**Protein abundance in untreated human MDA-MB-231 triple-negative breast cancer cells (dose-response controls) (rows 1–258 of 4143)**

MDA-MB-231 is a mesenchymal-like triple-negative breast cancer cell line, lacking estrogen, progesterone and HER2 receptors. These are the mock-treated control cells from a dose-response study of ipomoeassin F, a plant macrolide that binds Sec61-alpha and blocks co-translational import of membrane and secreted proteins into the endoplasmic reticulum. The controls were kept in the drug-free condition for 11 hours, after two weeks of SILAC labelling in medium with dialyzed serum.

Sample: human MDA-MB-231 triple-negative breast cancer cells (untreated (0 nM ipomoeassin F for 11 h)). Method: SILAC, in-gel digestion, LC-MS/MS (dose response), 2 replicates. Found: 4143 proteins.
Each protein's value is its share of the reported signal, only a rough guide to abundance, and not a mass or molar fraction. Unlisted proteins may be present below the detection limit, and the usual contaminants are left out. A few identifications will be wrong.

| gene | description | amount (%) |
| --- | --- | --- |
| ACTG1 | Actin, cytoplasmic 2 | 8.2 |
| VIM | Vimentin | 7.3 |
| ENO1 | Alpha-enolase | 3 |
| HSP90AB1 | Heat shock protein HSP 90-beta | 2.6 |
| EEF1A1/EEF1A1P5 | Elongation factor 1-alpha 1 | 2.1 |
| HSPA8 | Heat shock cognate 71 kDa protein | 1.9 |
| TUBB4B | Tubulin beta-4B chain | 1.8 |
| PKM | Pyruvate kinase PKM | 1.8 |
| H2BC21/H2BC11 | Histone H2B type 2-E | 1.8 |
| TUBA1B | Tubulin alpha-1B chain | 1.7 |
| GAPDH | Glyceraldehyde-3-phosphate dehydrogenase | 1.4 |
| ANXA2/ANXA2P2 | Annexin A2 | 1.3 |
| LMNA | Prelamin-A/C | 1.1 |
| H4C1 | Histone H4 | 0.98 |
| FLNA | Filamin-A | 0.93 |
| FLNB | Filamin-B | 0.91 |
| ACTN4 | Alpha-actinin-4 | 0.83 |
| ACTC1/ACTG2/ACTA2/… | Actin, alpha cardiac muscle 1 | 0.82 |
| PPIA | Peptidyl-prolyl cis-trans isomerase A | 0.79 |
| HSPA5 | Endoplasmic reticulum chaperone BiP | 0.78 |
| PLEC | Plectin | 0.75 |
| MYH9 | Myosin-9 | 0.72 |
| AHNAK | Neuroblast differentiation-associated protein AHNAK | 0.71 |
| TUBB | Tubulin beta chain | 0.69 |
| YWHAZ | 14-3-3 protein zeta/delta | 0.68 |
| RPS27A/UBB/UBC | Ubiquitin-ribosomal protein eS31 fusion protein | 0.65 |
| LDHA | L-lactate dehydrogenase A chain | 0.64 |
| H2AC14/H2AC12/H2AC7/… | Histone H2A type 1-J | 0.62 |
| MSN | Moesin | 0.57 |
| KRT8 | Keratin, type II cytoskeletal 8 | 0.55 |
| CFL1 | Cofilin-1 | 0.47 |
| PFN1 | Profilin-1 | 0.45 |
| ANXA1 | Annexin A1 | 0.43 |
| PGK1 | Phosphoglycerate kinase 1 | 0.42 |
| H1-4/H1-3 | Histone H1.4 | 0.41 |
| HSP90AA1 | Heat shock protein HSP 90-alpha | 0.41 |
| HSP90B1 | Endoplasmin | 0.4 |
| PRDX1 | Peroxiredoxin-1 | 0.38 |
| EIF4A1 | Eukaryotic initiation factor 4A-I | 0.38 |
| TPI1 | Triosephosphate isomerase | 0.37 |
| ANXA5 | Annexin A5 | 0.37 |
| HNRNPA2B1 | Heterogeneous nuclear ribonucleoproteins A2/B1 | 0.37 |
| ALDOA | Fructose-bisphosphate aldolase A | 0.36 |
| EEF1G | Elongation factor 1-gamma | 0.35 |
| CALR | Calreticulin | 0.34 |
| NPM1 | Nucleophosmin | 0.33 |
| KRT19 | Keratin, type I cytoskeletal 19 | 0.33 |
| CLIC1 | Chloride intracellular channel protein 1 | 0.32 |
| HSPD1 | 60 kDa heat shock protein, mitochondrial | 0.31 |
| KRT18 | Keratin, type I cytoskeletal 18 | 0.31 |
| NME2/NME2P1 | Nucleoside diphosphate kinase B | 0.28 |
| YWHAE | 14-3-3 protein epsilon | 0.28 |
| PGAM1 | Phosphoglycerate mutase 1 | 0.28 |
| HNRNPK | Heterogeneous nuclear ribonucleoprotein K | 0.27 |
| EEF2 | Elongation factor 2 | 0.26 |
| LDHB | L-lactate dehydrogenase B chain | 0.25 |
| TMSB4X | Thymosin beta-4 | 0.25 |
| HMGA1 | High mobility group protein HMG-I/HMG-Y | 0.24 |
| HSPA1B/HSPA1A | Heat shock 70 kDa protein 1B | 0.24 |
| P4HB | Protein disulfide-isomerase | 0.24 |
| ACTN1 | Alpha-actinin-1 | 0.23 |
| CCT8 | T-complex protein 1 subunit theta | 0.23 |
| TAGLN2 | Transgelin-2 | 0.23 |
| VCP | Transitional endoplasmic reticulum ATPase | 0.22 |
| EEF1D | Elongation factor 1-delta | 0.22 |
| HNRNPA1/HNRNPA1L2 | Heterogeneous nuclear ribonucleoprotein A1 | 0.21 |
| TKT | Transketolase | 0.21 |
| TPM4 | Tropomyosin alpha-4 chain | 0.21 |
| ANXA6 | Annexin A6 | 0.21 |
| MYOF | Myoferlin | 0.21 |
| PDIA3 | Protein disulfide-isomerase A3 | 0.2 |
| H2BC5/H2BC13/H2BC14 | Histone H2B type 1-D | 0.2 |
| TLN1 | Talin-1 | 0.19 |
| ARHGDIA | Rho GDP-dissociation inhibitor 1 | 0.19 |
| RAN | GTP-binding nuclear protein Ran | 0.19 |
| YWHAB | 14-3-3 protein beta/alpha | 0.18 |
| HSPA9 | Stress-70 protein, mitochondrial | 0.18 |
| LGALS1 | Galectin-1 | 0.17 |
| RPLP2 | Large ribosomal subunit protein P2 | 0.17 |
| FASN | Fatty acid synthase | 0.17 |
| CCT2 | T-complex protein 1 subunit beta | 0.17 |
| NCL | Nucleolin | 0.17 |
| MYL6 | Myosin light polypeptide 6 | 0.17 |
| RPL4 | Large ribosomal subunit protein uL4 | 0.17 |
| PABPC1/PABPC3 | Polyadenylate-binding protein 1 | 0.16 |
| HNRNPC/HNRNPCL1/HNRNPCL2/… | Heterogeneous nuclear ribonucleoproteins C1/C2 | 0.16 |
| HNRNPU | Heterogeneous nuclear ribonucleoprotein U | 0.16 |
| CLTC | Clathrin heavy chain 1 | 0.16 |
| PCBP1 | Poly(rC)-binding protein 1 | 0.16 |
| KRT7 | Keratin, type II cytoskeletal 7 | 0.16 |
| RPS8 | Small ribosomal subunit protein eS8 | 0.16 |
| CCT3 | T-complex protein 1 subunit gamma | 0.15 |
| GDI2 | Rab GDP dissociation inhibitor beta | 0.15 |
| SPTAN1 | Spectrin alpha chain, non-erythrocytic 1 | 0.15 |
| SPTBN1 | Spectrin beta chain, non-erythrocytic 1 | 0.15 |
| H3C15 | Histone H3.2 | 0.15 |
| IMPDH2 | Inosine-5'-monophosphate dehydrogenase 2 | 0.15 |
| RPS3 | Small ribosomal subunit protein uS3 | 0.15 |
| SLC25A5 | ADP/ATP translocase 2 | 0.15 |
| DDX5 | Probable ATP-dependent RNA helicase DDX5 | 0.14 |
| NAP1L1 | Nucleosome assembly protein 1-like 1 | 0.14 |
| HNRNPD | Heterogeneous nuclear ribonucleoprotein D0 | 0.14 |
| VCL | Vinculin | 0.14 |
| STMN1 | Stathmin | 0.14 |
| CALM3/CALM2/CALM1 | Calmodulin-3 | 0.14 |
| RPL7A | Large ribosomal subunit protein eL8 | 0.14 |
| YBX1 | Y-box-binding protein 1 | 0.14 |
| TMSB10 | Thymosin beta-10 | 0.14 |
| ILF3 | Interleukin enhancer-binding factor 3 | 0.14 |
| STIP1 | Stress-induced-phosphoprotein 1 | 0.13 |
| RACK1 | Small ribosomal subunit protein RACK1 | 0.13 |
| RPS3A | Small ribosomal subunit protein eS1 | 0.13 |
| ATP5F1B | ATP synthase F(1) complex subunit beta, mitochondrial | 0.13 |
| CAP1 | Adenylyl cyclase-associated protein 1 | 0.13 |
| RPSA/RPSA2 | Small ribosomal subunit protein uS2 | 0.13 |
| CANX | Calnexin | 0.13 |
| NONO | Non-POU domain-containing octamer-binding protein | 0.13 |
| CKAP4 | Cytoskeleton-associated protein 4 | 0.12 |
| CAPG | Macrophage-capping protein | 0.12 |
| HNRNPM | Heterogeneous nuclear ribonucleoprotein M | 0.12 |
| RPL6 | Large ribosomal subunit protein eL6 | 0.12 |
| FLNC | Filamin-C | 0.12 |
| PPIB | Peptidyl-prolyl cis-trans isomerase B | 0.12 |
| DPYSL2 | Dihydropyrimidinase-related protein 2 | 0.11 |
| DYNC1H1 | Cytoplasmic dynein 1 heavy chain 1 | 0.11 |
| AHCY | Adenosylhomocysteinase | 0.11 |
| CCT4 | T-complex protein 1 subunit delta | 0.11 |
| UBA1 | Ubiquitin-like modifier-activating enzyme 1 | 0.11 |
| GANAB | Neutral alpha-glucosidase AB | 0.11 |
| LMNB1 | Lamin-B1 | 0.11 |
| CCT5 | T-complex protein 1 subunit epsilon | 0.11 |
| RPL13 | Large ribosomal subunit protein eL13 | 0.11 |
| CTSD | Cathepsin D | 0.11 |
| RPL7 | Large ribosomal subunit protein uL30 | 0.11 |
| CCT6A | T-complex protein 1 subunit zeta | 0.11 |
| RTN4 | Reticulon-4 | 0.11 |
| RPS4X | Small ribosomal subunit protein eS4, X isoform | 0.11 |
| HMGB1/HMGB1P1 | High mobility group protein B1 | 0.1 |
| RPS2 | Small ribosomal subunit protein uS5 | 0.1 |
| XRCC6 | X-ray repair cross-complementing protein 6 | 0.1 |
| LASP1 | LIM and SH3 domain protein 1 | 0.1 |
| PLS3 | Plastin-3 | 0.1 |
| ATP1A1 | Sodium/potassium-transporting ATPase subunit alpha-1 | 0.1 |
| RPLP0/RPLP0P6 | Large ribosomal subunit protein uL10 | 0.1 |
| PA2G4 | Proliferation-associated protein 2G4 | 0.1 |
| ITGB1 | Integrin beta-1 | 0.099 |
| HNRNPH1 | Heterogeneous nuclear ribonucleoprotein H | 0.098 |
| GPI | Glucose-6-phosphate isomerase | 0.098 |
| MDH2 | Malate dehydrogenase, mitochondrial | 0.097 |
| RPS18 | Small ribosomal subunit protein uS13 | 0.097 |
| RPL23A | Large ribosomal subunit protein uL23 | 0.097 |
| WDR1 | WD repeat-containing protein 1 | 0.097 |
| NUDC | Nuclear migration protein nudC | 0.095 |
| TCP1 | T-complex protein 1 subunit alpha | 0.095 |
| KPNB1 | Importin subunit beta-1 | 0.093 |
| RPL12 | Large ribosomal subunit protein uL11 | 0.093 |
| RPL10A | Large ribosomal subunit protein uL1 | 0.092 |
| KHSRP | Far upstream element-binding protein 2 | 0.091 |
| TMPO | Lamina-associated polypeptide 2, isoform alpha | 0.091 |
| RPS14 | Small ribosomal subunit protein uS11 | 0.091 |
| YWHAQ | 14-3-3 protein theta | 0.09 |
| PRDX6 | Peroxiredoxin-6 | 0.09 |
| PRKCSH | Glucosidase 2 subunit beta | 0.09 |
| RPL5 | Large ribosomal subunit protein uL18 | 0.089 |
| HSPA4 | Heat shock 70 kDa protein 4 | 0.089 |
| RPS19 | Small ribosomal subunit protein eS19 | 0.089 |
| VDAC1 | Non-selective voltage-gated ion channel VDAC1 | 0.088 |
| MTHFD1 | C-1-tetrahydrofolate synthase, cytoplasmic | 0.088 |
| TPT1 | Translationally-controlled tumor protein | 0.087 |
| ATP5F1A | ATP synthase F(1) complex subunit alpha, mitochondrial | 0.087 |
| EEF1B2 | Elongation factor 1-beta | 0.086 |
| PTMA | Prothymosin alpha | 0.084 |
| ILF2 | Interleukin enhancer-binding factor 2 | 0.083 |
| SFPQ | Splicing factor, proline- and glutamine-rich | 0.083 |
| IQGAP1 | Ras GTPase-activating-like protein IQGAP1 | 0.082 |
| ERP29 | Endoplasmic reticulum resident protein 29 | 0.081 |
| PLIN3 | Perilipin-3 | 0.08 |
| PDIA4 | Protein disulfide-isomerase A4 | 0.079 |
| PYGB | Glycogen phosphorylase, brain form | 0.079 |
| ANXA3 | Annexin A3 | 0.078 |
| S100A4 | Protein S100-A4 | 0.078 |
| RBMX | RNA-binding motif protein, X chromosome | 0.078 |
| RPS25 | Small ribosomal subunit protein eS25 | 0.077 |
| RNH1 | Ribonuclease inhibitor | 0.076 |
| SERPINH1 | Serpin H1 | 0.076 |
| PARK7 | Parkinson disease protein 7 | 0.076 |
| SLC25A3 | Solute carrier family 25 member 3 | 0.075 |
| NAP1L4 | Nucleosome assembly protein 1-like 4 | 0.074 |
| RAB11A/RAB11B | Ras-related protein Rab-11A | 0.074 |
| RPL11 | Large ribosomal subunit protein uL5 | 0.074 |
| CAVIN1 | Caveolae-associated protein 1 | 0.074 |
| CCT7 | T-complex protein 1 subunit eta | 0.074 |
| H1-2 | Histone H1.2 | 0.074 |
| BCAP31 | B-cell receptor-associated protein 31 | 0.073 |
| HNRNPL | Heterogeneous nuclear ribonucleoprotein L | 0.073 |
| PGLS | 6-phosphogluconolactonase | 0.073 |
| CDC37 | Hsp90 co-chaperone Cdc37 | 0.072 |
| TALDO1 | Transaldolase | 0.072 |
| PRDX2 | Peroxiredoxin-2 | 0.072 |
| MDH1 | Malate dehydrogenase, cytoplasmic | 0.071 |
| PSMD2 | 26S proteasome non-ATPase regulatory subunit 2 | 0.07 |
| DDX39A | ATP-dependent RNA helicase DDX39A | 0.07 |
| PDIA6 | Protein disulfide-isomerase A6 | 0.069 |
| PAICS | Bifunctional phosphoribosylaminoimidazole carboxylase/phosphoribosylaminoimidazole succinocarboxamide synthetase | 0.069 |
| HSPE1 | 10 kDa heat shock protein, mitochondrial | 0.068 |
| PSMA7 | Proteasome subunit alpha type-7 | 0.068 |
| MAPRE1 | Microtubule-associated protein RP/EB family member 1 | 0.068 |
| PPP2R1A | Serine/threonine-protein phosphatase 2A 65 kDa regulatory subunit A alpha isoform | 0.068 |
| RPL10 | Large ribosomal subunit protein uL16 | 0.068 |
| HYOU1 | Hypoxia up-regulated protein 1 | 0.068 |
| CACYBP | Calcyclin-binding protein | 0.068 |
| TPM3 | Tropomyosin alpha-3 chain | 0.067 |
| GSTO1 | Glutathione S-transferase omega-1 | 0.067 |
| SYNCRIP | Heterogeneous nuclear ribonucleoprotein Q | 0.067 |
| S100A10 | Protein S100-A10 | 0.067 |
| PTBP1 | Polypyrimidine tract-binding protein 1 | 0.067 |
| EIF3A | Eukaryotic translation initiation factor 3 subunit A | 0.066 |
| EZR | Ezrin | 0.066 |
| HNRNPF | Heterogeneous nuclear ribonucleoprotein F | 0.065 |
| PSMC2 | 26S proteasome regulatory subunit 7 | 0.065 |
| VARS1 | Valine--tRNA ligase | 0.064 |
| MIF | Macrophage migration inhibitory factor | 0.064 |
| ACLY | ATP-citrate synthase | 0.064 |
| S100A11 | Protein S100-A11 | 0.064 |
| FKBP1A | Peptidyl-prolyl cis-trans isomerase FKBP1A | 0.063 |
| EIF5A/EIF5AL1 | Eukaryotic translation initiation factor 5A-1 | 0.063 |
| NAMPT | Nicotinamide phosphoribosyltransferase | 0.063 |
| TUBA1C | Tubulin alpha-1C chain | 0.063 |
| PSMA5 | Proteasome subunit alpha type-5 | 0.063 |
| CAPN2 | Calpain-2 catalytic subunit | 0.063 |
| CSE1L | Exportin-2 | 0.063 |
| RPL18 | Large ribosomal subunit protein eL18 | 0.062 |
| MYL12A/MYL12B | Myosin regulatory light chain 12A | 0.062 |
| RPL14 | Large ribosomal subunit protein eL14 | 0.062 |
| SET/SETSIP | Protein SET | 0.062 |
| RPS5 | Small ribosomal subunit protein uS7 | 0.062 |
| TXN | Thioredoxin | 0.061 |
| ACTR3 | Actin-related protein 3 | 0.061 |
| PSMD11 | 26S proteasome non-ATPase regulatory subunit 11 | 0.061 |
| PGD | 6-phosphogluconate dehydrogenase, decarboxylating | 0.061 |
| HNRNPA3 | Heterogeneous nuclear ribonucleoprotein A3 | 0.06 |
| PEBP1 | Phosphatidylethanolamine-binding protein 1 | 0.06 |
| HSPB1 | Heat shock protein beta-1 | 0.06 |
| DSTN | Destrin | 0.06 |
| RAB6A | Ras-related protein Rab-6A | 0.06 |
| S100A6 | Protein S100-A6 | 0.06 |
| MAP4 | Microtubule-associated protein 4 | 0.06 |
| PDCD6IP | Programmed cell death 6-interacting protein | 0.059 |
| GLUD1/GLUD2 | Glutamate dehydrogenase 1, mitochondrial | 0.059 |
| RAB1B/RAB1C | Ras-related protein Rab-1B | 0.059 |
| RPS17 | Small ribosomal subunit protein eS17 | 0.058 |
| RPS20 | Small ribosomal subunit protein uS10 | 0.058 |
| EHD1 | EH domain-containing protein 1 | 0.058 |
| PHB1 | Prohibitin 1 | 0.058 |
| RPL13A | Large ribosomal subunit protein uL13 | 0.058 |
| BASP1 | Brain acid soluble protein 1 | 0.057 |
| VDAC2 | Non-selective voltage-gated ion channel VDAC2 | 0.057 |
| PSMA1 | Proteasome subunit alpha type-1 | 0.057 |

Cytoplasmic actin and vimentin lead the list, followed by glycolytic enzymes (enolase, pyruvate kinase, GAPDH), chaperones and tubulins, which is typical of a cultured carcinoma line. The high vimentin fits the mesenchymal-like character of this line, yet the simple-epithelial keratins 8, 18 and 19 are also readily detected.